== Proteome of undifferentiated human iPSCs carrying doxycycline-inducible NGN2 (1 to 337 of 7755) ==

These are human induced pluripotent stem cells engineered to express the proneural transcription factor neurogenin-2 (NGN2) when doxycycline is added, a system widely used to convert stem cells rapidly into excitatory cortical-like neurons. Here the cells were sampled before induction, grown feeder-free on vitronectin in Essential 8 medium, and whole-cell protein was measured by label-free mass spectrometry.

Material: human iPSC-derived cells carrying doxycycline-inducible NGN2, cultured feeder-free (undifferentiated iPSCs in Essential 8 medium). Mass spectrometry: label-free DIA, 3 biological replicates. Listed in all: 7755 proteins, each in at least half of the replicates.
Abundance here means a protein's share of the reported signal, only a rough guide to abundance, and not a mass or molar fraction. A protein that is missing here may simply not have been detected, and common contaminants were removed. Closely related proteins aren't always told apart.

• EEF1A1, Elongation factor 1-alpha 1 [1.8%]
• ACTG1, Actin, cytoplasmic 2 [1.3%]
• H4C1, Histone H4 [1.2%]
• H2BC21, Histone H2B type 2-E [1%]
• H2AC18, Histone H2A type 2-A [0.9%]
• HSP90AB1, Heat shock protein HSP 90-beta [0.89%]
• H2BC18/H2BC9, Histone H2B type 2-F [0.7%]
• NCL, Nucleolin [0.67%]
• HNRNPA2B1, Heterogeneous nuclear ribonucleoproteins A2/B1 [0.61%]
• TUBB6, Tubulin beta-6 chain [0.56%]
• HSPE1, 10 kDa heat shock protein, mitochondrial [0.55%]
• VIM, Vimentin [0.55%]
• PPIA, Peptidyl-prolyl cis-trans isomerase A [0.53%]
• SLC25A6, ADP/ATP translocase 3 [0.49%]
• HNRNPC, Heterogeneous nuclear ribonucleoproteins C1/C2 [0.45%]
• TUBB4B, Tubulin beta-4B chain [0.44%]
• RPL27A, Large ribosomal subunit protein uL15 [0.44%]
• RPS18, Small ribosomal subunit protein uS13 [0.43%]
• HSP90B1, Endoplasmin [0.42%]
• PRDX1, Peroxiredoxin-1 [0.41%]
• RPL4, Large ribosomal subunit protein uL4 [0.41%]
• SET, Protein SET [0.4%]
• LDHA, L-lactate dehydrogenase A chain [0.4%]
• PRDX6, Peroxiredoxin-6 [0.4%]
• HNRNPK, Heterogeneous nuclear ribonucleoprotein K [0.39%]
• PFN1, Profilin-1 [0.38%]
• RPS9, Small ribosomal subunit protein uS4 [0.38%]
• EEF2, Elongation factor 2 [0.38%]
• NPM1, Nucleophosmin [0.37%]
• RPS13, Small ribosomal subunit protein uS15 [0.36%]
• DDX5, Probable ATP-dependent RNA helicase DDX5 [0.35%]
• HSPA8, Heat shock cognate 71 kDa protein [0.35%]
• H1-4, Histone H1.4 [0.35%]
• LDHB, L-lactate dehydrogenase B chain [0.34%]
• RPS16, Small ribosomal subunit protein uS9 [0.34%]
• HNRNPA1, Heterogeneous nuclear ribonucleoprotein A1 [0.34%]
• GAPDH, Glyceraldehyde-3-phosphate dehydrogenase [0.33%]
• RPS27A, Ubiquitin-ribosomal protein eS31 fusion protein [0.32%]
• PCBP2, Poly(rC)-binding protein 2 [0.31%]
• RPS25, Small ribosomal subunit protein eS25 [0.3%]
• RACK1, Small ribosomal subunit protein RACK1 [0.3%]
• KRT18, Keratin, type I cytoskeletal 18 [0.3%]
• EIF4A2, Eukaryotic initiation factor 4A-II [0.29%]
• HSP90AA1, Heat shock protein HSP 90-alpha [0.28%]
• RPL6, Large ribosomal subunit protein eL6 [0.28%]
• PDIA3, Protein disulfide-isomerase A3 [0.28%]
• HSPA5, Endoplasmic reticulum chaperone BiP [0.28%]
• TOP2A, DNA topoisomerase 2-alpha [0.27%]
• HNRNPU, Heterogeneous nuclear ribonucleoprotein U [0.27%]
• KRT8, Keratin, type II cytoskeletal 8 [0.27%]
• ATP5F1A, ATP synthase F(1) complex subunit alpha, mitochondrial [0.27%]
• RPL8, Large ribosomal subunit protein uL2 [0.27%]
• HSPD1, 60 kDa heat shock protein, mitochondrial [0.26%]
• H1-5, Histone H1.5 [0.25%]
• RAN, GTP-binding nuclear protein Ran [0.25%]
• NASP, Nuclear autoantigenic sperm protein [0.25%]
• RPL7, Large ribosomal subunit protein uL30 [0.25%]
• RPS3, Small ribosomal subunit protein uS3 [0.24%]
• TPM2, Tropomyosin beta chain [0.24%]
• RPS12, Small ribosomal subunit protein eS12 [0.24%]
• PKM, Pyruvate kinase PKM [0.23%]
• RPS10, Small ribosomal subunit protein eS10 [0.23%]
• PABPC1, Polyadenylate-binding protein 1 [0.23%]
• FASN, Fatty acid synthase [0.22%]
• RPS3A, Small ribosomal subunit protein eS1 [0.22%]
• RPL13, Large ribosomal subunit protein eL13 [0.22%]
• GDI2, Rab GDP dissociation inhibitor beta [0.22%]
• TUBB, Tubulin beta chain [0.22%]
• RPS4X, Small ribosomal subunit protein eS4, X isoform [0.22%]
• RPSA2, Small ribosomal subunit protein uS2B [0.21%]
• RPL31, Large ribosomal subunit protein eL31 [0.21%]
• TAF15, TATA-binding protein-associated factor 2N [0.21%]
• TUFM, Elongation factor Tu, mitochondrial [0.21%]
• LIN28A, Protein lin-28 homolog A [0.21%]
• RPL27, Large ribosomal subunit protein eL27 [0.2%]
• YWHAE, 14-3-3 protein epsilon [0.2%]
• RPL18, Large ribosomal subunit protein eL18 [0.2%]
• RPL7A, Large ribosomal subunit protein eL8 [0.2%]
• HNRNPD, Heterogeneous nuclear ribonucleoprotein D0 [0.2%]
• RPL10A, Large ribosomal subunit protein uL1 [0.2%]
• EFTUD2, 116 kDa U5 small nuclear ribonucleoprotein component [0.2%]
• HNRNPA3, Heterogeneous nuclear ribonucleoprotein A3 [0.19%]
• RPL17, Large ribosomal subunit protein uL22 [0.19%]
• CCT8, T-complex protein 1 subunit theta [0.19%]
• DDX39B, Spliceosome RNA helicase DDX39B [0.19%]
• AHCY, Adenosylhomocysteinase [0.19%]
• RPS19, Small ribosomal subunit protein eS19 [0.19%]
• RPS21, Small ribosomal subunit protein eS21 [0.19%]
• DHX9, ATP-dependent RNA helicase A [0.19%]
• RPS20, Small ribosomal subunit protein uS10 [0.18%]
• ANXA5, Annexin A5 [0.18%]
• MIF, Macrophage migration inhibitory factor [0.18%]
• RPL36, Large ribosomal subunit protein eL36 [0.18%]
• NONO, Non-POU domain-containing octamer-binding protein [0.18%]
• TPI1, Triosephosphate isomerase [0.18%]
• TUBA1A, Tubulin alpha-1A chain [0.18%]
• EEF1G, Elongation factor 1-gamma [0.18%]
• RPS2, Small ribosomal subunit protein uS5 [0.18%]
• GSTP1, Glutathione S-transferase P [0.18%]
• DDX21, Nucleolar RNA helicase 2 [0.18%]
• FLNB, Filamin-B [0.18%]
• PCBP1, Poly(rC)-binding protein 1 [0.17%]
• RPL24, Large ribosomal subunit protein eL24 [0.17%]
• FSCN1, Fascin [0.17%]
• TKT, Transketolase [0.17%]
• MRTO4, mRNA turnover protein 4 homolog [0.17%]
• SRSF3, Serine/arginine-rich splicing factor 3 [0.17%]
• RPL14, Large ribosomal subunit protein eL14 [0.17%]
• RPL15, Large ribosomal subunit protein eL15 [0.17%]
• YWHAB, 14-3-3 protein beta/alpha [0.17%]
• UCHL1, Ubiquitin carboxyl-terminal hydrolase isozyme L1 [0.17%]
• XRCC5, X-ray repair cross-complementing protein 5 [0.16%]
• ACTN1, Alpha-actinin-1 [0.16%]
• TUBB2A, Tubulin beta-2A chain [0.16%]
• SFPQ, Splicing factor, proline- and glutamine-rich [0.16%]
• HNRNPH1, Heterogeneous nuclear ribonucleoprotein H [0.16%]
• VDAC2, Non-selective voltage-gated ion channel VDAC2 [0.16%]
• CCT3, T-complex protein 1 subunit gamma [0.16%]
• VCP, Transitional endoplasmic reticulum ATPase [0.16%]
• CNN2, Calponin-2 [0.16%]
• SRSF6, Serine/arginine-rich splicing factor 6 [0.16%]
• EIF5A, Eukaryotic translation initiation factor 5A-1 [0.15%]
• YWHAZ, 14-3-3 protein zeta/delta [0.15%]
• STIP1, Stress-induced-phosphoprotein 1 [0.15%]
• ATP5F1B, ATP synthase F(1) complex subunit beta, mitochondrial [0.15%]
• SRSF2, Serine/arginine-rich splicing factor 2 [0.15%]
• RCC2, Protein RCC2 [0.15%]
• MACROH2A1, Core histone macro-H2A.1 [0.15%]
• SRSF1, Serine/arginine-rich splicing factor 1 [0.15%]
• PHB2, Prohibitin-2 [0.15%]
• RPL10, Large ribosomal subunit protein uL16 [0.15%]
• EEF1D, Elongation factor 1-delta [0.14%]
• LRPPRC, Leucine-rich PPR motif-containing protein, mitochondrial [0.14%]
• FBL, rRNA 2'-O-methyltransferase fibrillarin [0.14%]
• FAU, Ubiquitin-like FUBI-ribosomal protein eS30 fusion protein [0.14%]
• HMGCS1, Hydroxymethylglutaryl-CoA synthase, cytoplasmic [0.14%]
• ALDOA, Fructose-bisphosphate aldolase A [0.14%]
• ILF2, Interleukin enhancer-binding factor 2 [0.14%]
• MDH2, Malate dehydrogenase, mitochondrial [0.14%]
• RPS15A, Small ribosomal subunit protein uS8 [0.13%]
• TCP1, T-complex protein 1 subunit alpha [0.13%]
• RPS6, Small ribosomal subunit protein eS6 [0.13%]
• MAGEA4, Melanoma-associated antigen 4 [0.13%]
• PPIB, Peptidyl-prolyl cis-trans isomerase B [0.13%]
• HSPA4, Heat shock 70 kDa protein 4 [0.13%]
• PHGDH, D-3-phosphoglycerate dehydrogenase [0.13%]
• SYNCRIP, Heterogeneous nuclear ribonucleoprotein Q [0.13%]
• RPLP0, Large ribosomal subunit protein uL10 [0.13%]
• H2AZ1/H2AZ2, Histone H2A.Z [0.13%]
• RAB11A, Ras-related protein Rab-11A [0.13%]
• PDIA4, Protein disulfide-isomerase A4 [0.13%]
• CLIC1, Chloride intracellular channel protein 1 [0.13%]
• KPNA2, Importin subunit alpha-1 [0.13%]
• PHB1, Prohibitin 1 [0.13%]
• RPS11, Small ribosomal subunit protein uS17 [0.13%]
• PTGES3, Prostaglandin E synthase 3 [0.13%]
• CCT4, T-complex protein 1 subunit delta [0.13%]
• RPL22, Large ribosomal subunit protein eL22 [0.13%]
• CCT2, T-complex protein 1 subunit beta [0.13%]
• HSPA1A/HSPA1B, Heat shock 70 kDa protein 1A [0.13%]
• RPL32, Large ribosomal subunit protein eL32 [0.13%]
• RPL18A, Large ribosomal subunit protein eL20 [0.12%]
• RPL30, Large ribosomal subunit protein eL30 [0.12%]
• SRSF7, Serine/arginine-rich splicing factor 7 [0.12%]
• CNDP2, Cytosolic non-specific dipeptidase [0.12%]
• HNRNPL, Heterogeneous nuclear ribonucleoprotein L [0.12%]
• RPL35A, Large ribosomal subunit protein eL33 [0.12%]
• RPL26, Large ribosomal subunit protein uL24 [0.12%]
• DDX3Y, ATP-dependent RNA helicase DDX3Y [0.12%]
• FLNA, Filamin-A [0.12%]
• XRCC6, X-ray repair cross-complementing protein 6 [0.12%]
• TPM3, Tropomyosin alpha-3 chain [0.12%]
• CFL1, Cofilin-1 [0.12%]
• VDAC1, Non-selective voltage-gated ion channel VDAC1 [0.12%]
• KPNB1, Importin subunit beta-1 [0.12%]
• SNRPB, Small nuclear ribonucleoprotein-associated proteins B and B' [0.11%]
• NME2, Nucleoside diphosphate kinase B [0.11%]
• BSG, Basigin [0.11%]
• RPL23, Large ribosomal subunit protein uL14 [0.11%]
• RPL12, Large ribosomal subunit protein uL11 [0.11%]
• IMPDH2, Inosine-5'-monophosphate dehydrogenase 2 [0.11%]
• HNRNPM, Heterogeneous nuclear ribonucleoprotein M [0.11%]
• EZR, Ezrin [0.11%]
• LMNB1, Lamin-B1 [0.11%]
• L1TD1, LINE-1 type transposase domain-containing protein 1 [0.11%]
• RPS8, Small ribosomal subunit protein eS8 [0.11%]
• RBBP4, Histone-binding protein RBBP4 [0.11%]
• PGAM1, Phosphoglycerate mutase 1 [0.11%]
• GFPT2, Glutamine--fructose-6-phosphate aminotransferase [isomerizing] 2 [0.11%]
• KHSRP, Far upstream element-binding protein 2 [0.11%]
• UBE2N, Ubiquitin-conjugating enzyme E2 N [0.11%]
• EIF4A1, Eukaryotic initiation factor 4A-I [0.11%]
• YWHAQ, 14-3-3 protein theta [0.11%]
• TXN, Thioredoxin [0.11%]
• ACTBL2, Beta-actin-like protein 2 [0.1%]
• PTBP1, Polypyrimidine tract-binding protein 1 [0.1%]
• CLDN6, Claudin-6 [0.1%]
• IPO5, Importin-5 [0.1%]
• PARP1, Poly [ADP-ribose] polymerase 1 [0.1%]
• SERBP1, SERPINE1 mRNA-binding protein 1 [0.1%]
• HNRNPH3, Heterogeneous nuclear ribonucleoprotein H3 [0.1%]
• PRKDC, DNA-dependent protein kinase catalytic subunit [0.1%]
• PAICS, Bifunctional phosphoribosylaminoimidazole carboxylase/phosphoribosylaminoimidazole succinocarboxamide synthetase [0.099%]
• PGD, 6-phosphogluconate dehydrogenase, decarboxylating [0.099%]
• RAB7A, Ras-related protein Rab-7a [0.098%]
• CCT6A, T-complex protein 1 subunit zeta [0.098%]
• RPL11, Large ribosomal subunit protein uL5 [0.098%]
• SUPT16H, FACT complex subunit SPT16 [0.098%]
• DDOST, Dolichyl-diphosphooligosaccharide--protein glycosyltransferase 48 kDa subunit [0.097%]
• RDX, Radixin [0.097%]
• MDH1, Malate dehydrogenase, cytoplasmic [0.096%]
• SLC2A1, Solute carrier family 2, facilitated glucose transporter member 1 [0.095%]
• SHMT2, Serine hydroxymethyltransferase, mitochondrial [0.095%]
• FUBP1, Far upstream element-binding protein 1 [0.094%]
• PRKCSH, Glucosidase 2 subunit beta [0.094%]
• SERPINH1, Serpin H1 [0.094%]
• HMGA1, High mobility group protein HMG-I/HMG-Y [0.093%]
• AK4, Adenylate kinase 4, mitochondrial [0.093%]
• ATIC, Bifunctional purine biosynthesis protein ATIC [0.093%]
• TRIM28, Transcription intermediary factor 1-beta [0.092%]
• RPL3, Large ribosomal subunit protein uL3 [0.091%]
• MCM5, DNA replication licensing factor MCM5 [0.091%]
• DPYSL2, Dihydropyrimidinase-related protein 2 [0.089%]
• RPL36A/RPL36AL, Large ribosomal subunit protein eL42 [0.089%]
• GANAB, Neutral alpha-glucosidase AB [0.087%]
• SRP9, Signal recognition particle 9 kDa protein [0.087%]
• CANX, Calnexin [0.086%]
• VCL, Vinculin [0.085%]
• ILF3, Interleukin enhancer-binding factor 3 [0.085%]
• CCT7, T-complex protein 1 subunit eta [0.085%]
• GOT2, Aspartate aminotransferase, mitochondrial [0.084%]
• DDX17, Probable ATP-dependent RNA helicase DDX17 [0.084%]
• RPL23A, Large ribosomal subunit protein uL23 [0.084%]
• RPS17, Small ribosomal subunit protein eS17 [0.084%]
• SNRPD3, Small nuclear ribonucleoprotein Sm D3 [0.083%]
• CSE1L, Exportin-2 [0.083%]
• RPL9, Large ribosomal subunit protein uL6 [0.083%]
• RPL5, Large ribosomal subunit protein uL18 [0.083%]
• RPS28, Small ribosomal subunit protein eS28 [0.083%]
• TUBB2B, Tubulin beta-2B chain [0.083%]
• CALR, Calreticulin [0.083%]
• CTSD, Cathepsin D [0.082%]
• RPL19, Large ribosomal subunit protein eL19 [0.082%]
• KRT19, Keratin, type I cytoskeletal 19 [0.082%]
• CKB, Creatine kinase B-type [0.082%]
• EIF4A3, Eukaryotic initiation factor 4A-III [0.082%]
• HNRNPA0, Heterogeneous nuclear ribonucleoprotein A0 [0.082%]
• MCM2, DNA replication licensing factor MCM2 [0.081%]
• HNRNPDL, Heterogeneous nuclear ribonucleoprotein D-like [0.081%]
• MYH9, Myosin-9 [0.081%]
• PSMA7, Proteasome subunit alpha type-7 [0.081%]
• CCT5, T-complex protein 1 subunit epsilon [0.081%]
• RANBP1, Ran-specific GTPase-activating protein [0.081%]
• UBE2V1, Ubiquitin-conjugating enzyme E2 variant 1 [0.081%]
• SND1, Staphylococcal nuclease domain-containing protein 1 [0.081%]
• LRRC59, Leucine-rich repeat-containing protein 59 [0.08%]
• P4HB, Protein disulfide-isomerase [0.079%]
• RPS14, Small ribosomal subunit protein uS11 [0.079%]
• PSAT1, Phosphoserine aminotransferase [0.079%]
• DEK, Protein DEK [0.079%]
• DHCR24, Delta(24)-sterol reductase [0.078%]
• SSB, Lupus La protein [0.078%]
• ANP32A, Acidic leucine-rich nuclear phosphoprotein 32 family member A [0.077%]
• PSIP1, PC4 and SFRS1-interacting protein [0.077%]
• DNMT3B, DNA (cytosine-5)-methyltransferase 3B [0.076%]
• CLTC, Clathrin heavy chain 1 [0.076%]
• DPYSL3, Dihydropyrimidinase-related protein 3 [0.076%]
• U2AF2, Splicing factor U2AF 65 kDa subunit [0.075%]
• ARF1, ADP-ribosylation factor 1 [0.075%]
• ENO1, Alpha-enolase [0.075%]
• IGF2BP1, Insulin-like growth factor 2 mRNA-binding protein 1 [0.075%]
• H3-3A, Histone H3.3 [0.074%]
• PGK1, Phosphoglycerate kinase 1 [0.074%]
• PEBP1, Phosphatidylethanolamine-binding protein 1 [0.073%]
• YWHAH, 14-3-3 protein eta [0.073%]
• PSMB6, Proteasome subunit beta type-6 [0.073%]
• RPLP2, Large ribosomal subunit protein P2 [0.072%]
• MYH10, Myosin-10 [0.072%]
• YBX1, Y-box-binding protein 1 [0.072%]
• APEX1, DNA repair nuclease/redox regulator APEX1 [0.071%]
• SMARCA1, SWI/SNF-related matrix-associated actin-dependent regulator of chromatin subfamily A member 1 [0.071%]
• PA2G4, Proliferation-associated protein 2G4 [0.07%]
• CYP2S1, Cytochrome P450 2S1 [0.07%]
• IDH1, Isocitrate dehydrogenase [NADP] cytoplasmic [0.07%]
• PPP1CC, Serine/threonine-protein phosphatase PP1-gamma catalytic subunit [0.07%]
• MYL6, Myosin light polypeptide 6 [0.069%]
• FABP5, Fatty acid-binding protein 5 [0.069%]
• SNRPD2, Small nuclear ribonucleoprotein Sm D2 [0.069%]
• CLTA, Clathrin light chain A [0.069%]
• EEF1B2, Elongation factor 1-beta [0.069%]
• RPN1, Dolichyl-diphosphooligosaccharide--protein glycosyltransferase subunit 1 [0.069%]
• COX4I1, Cytochrome c oxidase subunit 4 isoform 1, mitochondrial [0.069%]
• PSMB2, Proteasome subunit beta type-2 [0.068%]
• SAFB2, Scaffold attachment factor B2 [0.068%]
• KHDRBS1, KH domain-containing, RNA-binding, signal transduction-associated protein 1 [0.068%]
• EIF3CL/EIF3C, Eukaryotic translation initiation factor 3 subunit C-like protein [0.068%]
• MATR3, Matrin-3 [0.068%]
• SLC2A3, Solute carrier family 2, facilitated glucose transporter member 3 [0.068%]
• DBN1, Drebrin [0.068%]
• RAP1B, Ras-related protein Rap-1b [0.067%]
• SF3B1, Splicing factor 3B subunit 1 [0.067%]
• DNMT1, DNA (cytosine-5)-methyltransferase 1 [0.067%]
• PSAP, Prosaposin [0.067%]
• RAB5A, Ras-related protein Rab-5A [0.066%]
• WDR1, WD repeat-containing protein 1 [0.066%]
• HNRNPAB, Heterogeneous nuclear ribonucleoprotein A/B [0.066%]
• SPTBN1, Spectrin beta chain, non-erythrocytic 1 [0.065%]
• SARNP, SAP domain-containing ribonucleoprotein [0.065%]
• FKBP3, Peptidyl-prolyl cis-trans isomerase FKBP3 [0.065%]
• HSPA9, Stress-70 protein, mitochondrial [0.065%]
• EIF3B, Eukaryotic translation initiation factor 3 subunit B [0.065%]
• HSPB1, Heat shock protein beta-1 [0.065%]
• ACAT2, Acetyl-CoA acetyltransferase, cytosolic [0.065%]
• SNRNP70, U1 small nuclear ribonucleoprotein 70 kDa [0.065%]
• GPI, Glucose-6-phosphate isomerase [0.064%]
• RPL35, Large ribosomal subunit protein uL29 [0.064%]
• TRAP1, Heat shock protein 75 kDa, mitochondrial [0.064%]
• MTHFD1, C-1-tetrahydrofolate synthase, cytoplasmic [0.064%]
• RPL28, Large ribosomal subunit protein eL28 [0.064%]
• RPS7, Small ribosomal subunit protein eS7 [0.064%]
• PDIA6, Protein disulfide-isomerase A6 [0.063%]
• CARHSP1, Calcium-regulated heat-stable protein 1 [0.063%]
• CALU, Calumenin [0.063%]
• ATP1A1, Sodium/potassium-transporting ATPase subunit alpha-1 [0.063%]
• TMPO, Lamina-associated polypeptide 2, isoform alpha [0.063%]
• GNB2, Guanine nucleotide-binding protein G(I)/G(S)/G(T) subunit beta-2 [0.062%]
• THY1, Thy-1 membrane glycoprotein [0.062%]
• PSME3, Proteasome activator complex subunit 3 [0.062%]
• RPS27L, Ribosomal protein eS27-like [0.062%]
• SSBP1, Single-stranded DNA-binding protein, mitochondrial [0.061%]
• TARS1, Threonine--tRNA ligase 1, cytoplasmic [0.061%]
• HSPH1, Heat shock protein 105 kDa [0.061%]
• EIF4B, Eukaryotic translation initiation factor 4B [0.06%]
• MCM6, DNA replication licensing factor MCM6 [0.06%]
• MCM7, DNA replication licensing factor MCM7 [0.06%]
• RBMX, RNA-binding motif protein, X chromosome [0.06%]
• RUVBL2, RuvB-like 2 [0.059%]

Translation machinery, histones, nucleolin and chaperones dominate, as expected for rapidly dividing cells. Keratins 8 and 18, which primed pluripotent stem cells express, and the mitotic enzyme topoisomerase II alpha also rank high, together with the glycolytic enzyme LDHA.